Whole-cell proteome of wild-type Staphylococcus aureus NCTC 8325, reference for resistant isolates [1-196 of 1574]

Wild-type Staphylococcus aureus NCTC 8325 was cultured for 5 h in B medium, concentrated and held for 1.5 h with DMSO vehicle. The cells were sonicated and their total protein measured by label-free mass spectrometry. They are the parental reference for isolates selected for reduced sorafenib susceptibility.

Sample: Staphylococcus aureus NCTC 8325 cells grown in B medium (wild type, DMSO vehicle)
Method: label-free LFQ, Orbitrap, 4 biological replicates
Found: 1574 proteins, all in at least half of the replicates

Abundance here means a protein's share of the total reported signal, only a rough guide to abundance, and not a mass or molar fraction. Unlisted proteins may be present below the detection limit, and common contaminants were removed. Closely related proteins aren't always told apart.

1. pflB Formate acetyltransferase; 4%
2. tuf Elongation factor Tu; 3.4%
3. fusA Elongation factor G; 2%
4. SAOUHSC_01490 DNA-binding protein HU, putative; 1.6%
5. fda Fructose-bisphosphate aldolase class 1; 1.2%
6. rocA 1-pyrroline-5-carboxylate dehydrogenase; 1.1%
7. eno Enolase; 1%
8. rplE Large ribosomal subunit protein uL5; 0.98%
9. sucC Succinate--CoA ligase [ADP-forming] subunit beta; 0.97%
10. ldh2 L-lactate dehydrogenase 2; 0.91%
11. SAOUHSC_01043 Dihydrolipoyl dehydrogenase; 0.88%
12. trxA Thioredoxin; 0.83%
13. rpoB DNA-directed RNA polymerase subunit beta; 0.76%
14. tig Trigger factor; 0.74%
15. SAOUHSC_01041 Pyruvate dehydrogenase E1 component subunit beta; 0.73%
16. SAOUHSC_01977 UPF0342 protein SAOUHSC_01977; 0.73%
17. atpD ATP synthase subunit beta; 0.72%
18. mqo Probable malate:quinone oxidoreductase; 0.67%
19. rplL Large ribosomal subunit protein bL12; 0.67%
20. SAOUHSC_00795 Glyceraldehyde-3-phosphate dehydrogenase; 0.67%
21. SAOUHSC_02366 Fructose-bisphosphate aldolase; 0.65%
22. rpsC Small ribosomal subunit protein uS3; 0.63%
23. rpoC DNA-directed RNA polymerase subunit beta'; 0.63%
24. dnaK Chaperone protein DnaK; 0.62%
25. SAOUHSC_00574 Phosphate acetyltransferase; 0.61%
26. fhs Formate--tetrahydrofolate ligase; 0.6%
27. ackA Acetate kinase; 0.6%
28. SAOUHSC_01337 Transketolase; 0.6%
29. SAOUHSC_01040 Pyruvate dehydrogenase E1 component subunit alpha; 0.58%
30. ldh1 L-lactate dehydrogenase 1; 0.58%
31. adh Alcohol dehydrogenase; 0.56%
32. atpA ATP synthase subunit alpha; 0.55%
33. ftsZ Cell division protein FtsZ; 0.55%
34. ahpC Alkyl hydroperoxide reductase C; 0.54%
35. SAOUHSC_01199 3-oxoacyl-[acyl-carrier-protein] reductase; 0.54%
36. rpsE Small ribosomal subunit protein uS5; 0.53%
37. pdp Pyrimidine-nucleoside phosphorylase; 0.52%
38. SAOUHSC_01042 Dihydrolipoamide acetyltransferase component of pyruvate dehydrogenase complex; 0.51%
39. qoxA Probable quinol oxidase subunit 2; 0.51%
40. glpK Glycerol kinase; 0.51%
41. aldA Putative aldehyde dehydrogenase AldA; 0.5%
42. SAOUHSC_01218 Succinyl-CoA ligase; 0.5%
43. atl Bifunctional autolysin; 0.49%
44. rplA Large ribosomal subunit protein uL1; 0.48%
45. rpsH Small ribosomal subunit protein uS8; 0.47%
46. rplU Large ribosomal subunit protein bL21; 0.47%
47. SAOUHSC_00895 Glutamate dehydrogenase; 0.47%
48. pgi Glucose-6-phosphate isomerase; 0.45%
49. SAOUHSC_00488 Cysteine synthase; 0.45%
50. pyk Pyruvate kinase; 0.45%
51. SAOUHSC_01347 Aconitate hydratase; 0.45%
52. rocD Ornithine aminotransferase; 0.45%
53. SAOUHSC_01064 Pyruvate carboxylase; 0.44%
54. rplF Large ribosomal subunit protein uL6; 0.43%
55. glpD Aerobic glycerol-3-phosphate dehydrogenase; 0.43%
56. guaB Inosine-5'-monophosphate dehydrogenase; 0.42%
57. tsf Elongation factor Ts; 0.41%
58. sodA Superoxide dismutase [Mn] 1; 0.4%
59. rplK Large ribosomal subunit protein uL11; 0.39%
60. gatB Aspartyl/glutamyl-tRNA(Asn/Gln) amidotransferase subunit B; 0.38%
61. rpsB Small ribosomal subunit protein uS2; 0.38%
62. rplV Large ribosomal subunit protein uL22; 0.38%
63. glmS Glutamine--fructose-6-phosphate aminotransferase [isomerizing]; 0.37%
64. SAOUHSC_00532 Putative pyridoxal phosphate-dependent acyltransferase; 0.36%
65. groEL Chaperonin GroEL; 0.36%
66. rplY 50S ribosomal protein L25; 0.36%
67. pgk Phosphoglycerate kinase; 0.36%
68. SAOUHSC_01493 Small ribosomal subunit protein bS1; 0.35%
69. SAOUHSC_01029 Phosphoenolpyruvate-protein phosphotransferase; 0.35%
70. SAOUHSC_01287 Glutamine synthetase; 0.34%
71. SAOUHSC_00878 Type II NADH:quinone oxidoreductase; 0.34%
72. SAOUHSC_00906 Uncharacterized protein SAOUHSC_00906; 0.34%
73. rpsF Small ribosomal subunit protein bS6; 0.34%
74. rplB Large ribosomal subunit protein uL2; 0.34%
75. isaA Probable transglycosylase IsaA; 0.34%
76. SAOUHSC_01819 Putative universal stress protein SAOUHSC_01819; 0.33%
77. infB Translation initiation factor IF-2; 0.33%
78. rplJ Large ribosomal subunit protein uL10; 0.33%
79. rpsG Small ribosomal subunit protein uS7; 0.33%
80. ald2 Alanine dehydrogenase 2; 0.33%
81. rplO Large ribosomal subunit protein uL15; 0.32%
82. pckA Phosphoenolpyruvate carboxykinase (ATP); 0.32%
83. SAOUHSC_02577 Putative 2-hydroxyacid dehydrogenase SAOUHSC_02577; 0.32%
84. SAOUHSC_01901 Transaldolase; 0.32%
85. floA Flotillin-like protein FloA; 0.32%
86. gcvH Glycine cleavage system H protein; 0.31%
87. rpmD Large ribosomal subunit protein uL30; 0.3%
88. SAOUHSC_01605 6-phosphogluconate dehydrogenase, decarboxylating; 0.29%
89. SAOUHSC_02425 UPF0457 protein SAOUHSC_02425; 0.28%
90. upp Uracil phosphoribosyltransferase; 0.28%
91. rplD Large ribosomal subunit protein uL4; 0.28%
92. ileS Isoleucine--tRNA ligase; 0.27%
93. SAOUHSC_00951 Putative phosphoesterase SAOUHSC_00951; 0.27%
94. acpP Acyl carrier protein; 0.26%
95. rpsI Small ribosomal subunit protein uS9; 0.25%
96. codY Global transcriptional regulator CodY; 0.25%
97. gatA Glutamyl-tRNA(Gln) amidotransferase subunit A; 0.25%
98. ftnA Bacterial non-heme ferritin; 0.24%
99. folD Bifunctional protein FolD; 0.24%
100. SAOUHSC_02933 Betaine-aldehyde dehydrogenase; 0.24%
101. ppaC Probable manganese-dependent inorganic pyrophosphatase; 0.24%
102. tdcB L-threonine dehydratase catabolic TdcB; 0.24%
103. ssaA2 Staphylococcal secretory antigen ssaA2; 0.24%
104. gltX Glutamate--tRNA ligase; 0.23%
105. SAOUHSC_00535 Uncharacterized epimerase/dehydratase SAOUHSC_00535; 0.23%
106. SAOUHSC_00536 Branched-chain-amino-acid aminotransferase; 0.23%
107. asnS Asparagine--tRNA ligase; 0.23%
108. SAOUHSC_01850 Catabolite control protein A; 0.23%
109. frr Ribosome-recycling factor; 0.23%
110. SAOUHSC_00937 Oligopeptidase F; 0.23%
111. SAOUHSC_00336 Probable acetyl-CoA acyltransferase; 0.22%
112. SAOUHSC_02860 HMG-CoA synthase, putative; 0.22%
113. glyQS Glycine--tRNA ligase; 0.22%
114. serS Serine--tRNA ligase; 0.22%
115. rplC Large ribosomal subunit protein uL3; 0.22%
116. rpsP Small ribosomal subunit protein bS16; 0.22%
117. clpC ATP-dependent Clp protease ATP-binding subunit ClpC; 0.22%
118. tpiA Triosephosphate isomerase; 0.21%
119. tpx Probable thiol peroxidase; 0.21%
120. SAOUHSC_01794 Glyceraldehyde-3-phosphate dehydrogenase; 0.21%
121. rpsM Small ribosomal subunit protein uS13; 0.21%
122. menB 1,4-dihydroxy-2-naphthoyl-CoA synthase; 0.21%
123. rpoA DNA-directed RNA polymerase subunit alpha; 0.2%
124. SAOUHSC_01884 proline dehydrogenase; 0.2%
125. efp Elongation factor P; 0.2%
126. SAOUHSC_01104 succinate dehydrogenase; 0.2%
127. clpP ATP-dependent Clp protease proteolytic subunit; 0.19%
128. SAOUHSC_01855 UPF0478 protein SAOUHSC_01855; 0.19%
129. rplW Large ribosomal subunit protein uL23; 0.19%
130. rplM Large ribosomal subunit protein uL13; 0.19%
131. SAOUHSC_01814 UspA domain-containing protein; 0.19%
132. odhA 2-oxoglutarate dehydrogenase E1 component; 0.19%
133. deoD Purine nucleoside phosphorylase DeoD-type; 0.18%
134. tarI Ribitol-5-phosphate cytidylyltransferase 1; 0.18%
135. pnp Polyribonucleotide nucleotidyltransferase; 0.18%
136. katA Catalase; 0.18%
137. rpsS Small ribosomal subunit protein uS19; 0.18%
138. sbi Immunoglobulin-binding protein Sbi; 0.18%
139. gcvT Aminomethyltransferase; 0.18%
140. SAOUHSC_00921 3-oxoacyl-[acyl-carrier-protein] synthase 2; 0.18%
141. SAOUHSC_01198 Malonyl CoA-acyl carrier protein transacylase; 0.18%
142. SAOUHSC_00847 ABC transporter, ATP-binding protein, putative; 0.18%
143. gcvPA Probable glycine dehydrogenase (decarboxylating) subunit 1; 0.18%
144. pyrG CTP synthase; 0.17%
145. SAOUHSC_00204 nitric oxide dioxygenase; 0.17%
146. sodM Superoxide dismutase [Mn/Fe] 2; 0.17%
147. thrS Threonine--tRNA ligase; 0.17%
148. metG Methionine--tRNA ligase; 0.17%
149. hemL1 Glutamate-1-semialdehyde 2,1-aminomutase 1; 0.17%
150. pdxS Pyridoxal 5'-phosphate synthase subunit PdxS; 0.17%
151. SAOUHSC_00835 Arsenate reductase; 0.17%
152. rpmC Large ribosomal subunit protein uL29; 0.17%
153. gcvPB Probable glycine dehydrogenase (decarboxylating) subunit 2; 0.17%
154. SAOUHSC_01868 Putative dipeptidase SAOUHSC_01868; 0.17%
155. ftsH ATP-dependent zinc metalloprotease FtsH; 0.17%
156. glmM Phosphoglucosamine mutase; 0.16%
157. SAOUHSC_02820 ABC transporter domain-containing protein; 0.16%
158. SAOUHSC_01430 PTS system glucose-specific EIIA component; 0.16%
159. SAOUHSC_00002 DNA polymerase III subunit beta; 0.16%
160. mgrA HTH-type transcriptional regulator MgrA; 0.16%
161. rpsD Small ribosomal subunit protein uS4; 0.15%
162. ezrA Septation ring formation regulator EzrA; 0.15%
163. prs Ribose-phosphate pyrophosphokinase; 0.15%
164. rplQ Large ribosomal subunit protein bL17; 0.15%
165. ald1 Alanine dehydrogenase 1; 0.15%
166. adk Adenylate kinase; 0.15%
167. rpsK Small ribosomal subunit protein uS11; 0.15%
168. qoxB Probable quinol oxidase subunit 1; 0.15%
169. hpf Ribosome hibernation promotion factor; 0.15%
170. cshA DEAD-box ATP-dependent RNA helicase CshA; 0.15%
171. SAOUHSC_01987 Glucosamine-6-phosphate isomerase; 0.15%
172. rplI Large ribosomal subunit protein bL9; 0.15%
173. odhB Dihydrolipoyllysine-residue succinyltransferase component of 2-oxoglutarate dehydrogenase complex; 0.15%
174. lysS Lysine--tRNA ligase; 0.15%
175. valS Valine--tRNA ligase; 0.15%
176. SAOUHSC_01105 succinate dehydrogenase; 0.14%
177. SAOUHSC_01801 Isocitrate dehydrogenase; 0.14%
178. sarA Transcriptional regulator SarA; 0.14%
179. rpmA Large ribosomal subunit protein bL27; 0.14%
180. SAOUHSC_01193 Uncharacterized protein SAOUHSC_01193; 0.14%
181. SAOUHSC_00675 Probable transcriptional regulatory protein SAOUHSC_00675; 0.14%
182. rnj1 Ribonuclease J 1; 0.14%
183. deoB Phosphopentomutase; 0.14%
184. argS Arginine--tRNA ligase; 0.14%
185. guaA GMP synthase [glutamine-hydrolyzing]; 0.14%
186. SAOUHSC_00371 General stress protein 17M-like domain-containing protein; 0.14%
187. SAOUHSC_00742 Ribonucleoside-diphosphate reductase; 0.14%
188. plsX Phosphate acyltransferase; 0.14%
189. SAOUHSC_00834 Thioredoxin, putative; 0.14%
190. ftsA Cell division protein FtsA; 0.13%
191. rot HTH-type transcriptional regulator rot; 0.13%
192. SAOUHSC_00634 ABC transporter, substrate-binding protein, putative; 0.13%
193. SAOUHSC_01028 Phosphocarrier protein HPr; 0.13%
194. SAOUHSC_00284 5'-nucleotidase, lipoprotein e(P4) family; 0.13%
195. SAOUHSC_02830 D-lactate dehydrogenase; 0.13%
196. SAOUHSC_01467 Penicillin-binding protein 2; 0.13%

The top of the list is occupied by formate acetyltransferase, elongation factors, HU and central carbon metabolism enzymes. Subunits of ATP synthase and quinol oxidase also appear among the abundant proteins.